== Equus caballus ACSS2, acyl-CoA synthetase short-chain family member 2 ==

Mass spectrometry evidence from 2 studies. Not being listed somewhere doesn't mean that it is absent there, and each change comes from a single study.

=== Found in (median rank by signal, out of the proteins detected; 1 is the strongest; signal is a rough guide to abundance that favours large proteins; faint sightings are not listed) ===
  right atrium; #1800 of 3900 (2 studies, 1700 to 1800)
  left atrium; #2100 of 3800 (2 studies, 1700 to 2400)
  right ventricle; #2300 of 4600 (1 study)
  left ventricle; #2300 of 3600 (2 studies, 1800 to 2800)